== Polar metabolites of the liver in young adult female C57BL/6 mice ==

Livers from 3-month-old female C57BL/6NCrl mice were snap frozen and extracted with cold methanol and water. A targeted triple-quadrupole LC-MS/MS method in negative ion mode measured a library of small polar metabolites. The samples come from a multi-organ atlas of metabolic aging in mice.

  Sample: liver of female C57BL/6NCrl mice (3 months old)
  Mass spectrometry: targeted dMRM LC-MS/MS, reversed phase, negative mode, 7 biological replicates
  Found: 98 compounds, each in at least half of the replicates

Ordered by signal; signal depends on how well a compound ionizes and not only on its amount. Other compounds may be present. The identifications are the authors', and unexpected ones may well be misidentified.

1. Malic acid
2. Glycerol 3-phosphate
3. Glutathione
4. Succinic acid
5. UDP-glucose or UDP-galactose
6. myo-Inositol
7. AMP or dGMP
8. Taurine
9. Glutathione disulfide
10. UMP
11. Taurocholic acid
12. Glutamic acid
13. NAD+
14. N-Acetylglutamic acid
15. Aspartic acid
16. UDP-N-acetylglucosamine
17. dGTP or ATP
18. 3-Hydroxybutyric acid
19. Uric acid
20. Citric acid or Isocitric acid
21. Phosphoenolpyruvic acid
22. Sedoheptulose 7-phosphate
23. Citramalic acid or 2-Hydroxyglutaric acid
24. Lactic acid
25. dGDP or ADP
26. Phenylalanine
27. IMP
28. 2-Phosphoglyceric acid
29. Xanthine
30. UTP
31. Coenzyme A
32. Tryptophan
33. Phosphoethanolamine
34. 5'-Methylthioadenosine
35. Uridine
36. CMP
37. Dihydroxyacetone phosphate
38. NADH
39. S-Adenosylhomocysteine
40. ITP
41. Pantothenic acid
42. 2-Aminoadipic acid
43. Glutamine
44. Mannose or Sorbose
45. Malonic acid
46. gamma-Glutamylcysteine
47. Hypoxanthine
48. Carbamoylaspartic acid
49. Tyrosine
50. UDP
51. Homocitric acid
52. Xanthosine
53. N-Acetylglucosamine 6-phosphate or N-Acetylglucosamine 1-phosphate
54. IDP
55. NADP+
56. Histidine
57. Salicylic acid
58. Carnitine
59. FAD
60. Methionine
61. Sphinganine
62. Adenylosuccinic acid
63. 4-Hydroxyglutamic acid
64. Pyridoxal 5'-phosphate
65. Glyceric acid
66. 3-Methylpyruvic acid
67. Adenine
68. cAMP
69. Serine
70. Itaconic acid
71. Allantoin
72. Arabinose or Xylose
73. Threonine
74. Argininosuccinic acid
75. CDP
76. Pyruvic acid
77. Adipic acid or Methylglutaric acid or 2,2-Dimethylsuccinic acid
78. GTP
79. GDP
80. Maleic acid
81. Thiamine
82. Quinolinic acid
83. Citrulline
84. 2-Oxovaleric acid
85. dCMP
86. dAMP
87. Cystathionine
88. Kynurenine
89. Asparagine
90. Riboflavin
91. Leucine or Isoleucine
92. 3-Hydroxyanthranilic acid
93. NADPH
94. Maltose or Cellobiose or Melibiose
95. Proline
96. trans-4-Hydroxyproline
97. Nicotinic acid mononucleotide
98. 4-Guanidinobutanoic acid

Taurocholic acid, the main conjugated bile acid of mice, gives a strong signal, as expected for the organ that makes bile. UDP-glucose, the donor for glycogen synthesis, is prominent. N-acetylglutamic acid, the allosteric activator of the first urea-cycle enzyme, also ranks high, consistent with the liver's role in ammonia disposal.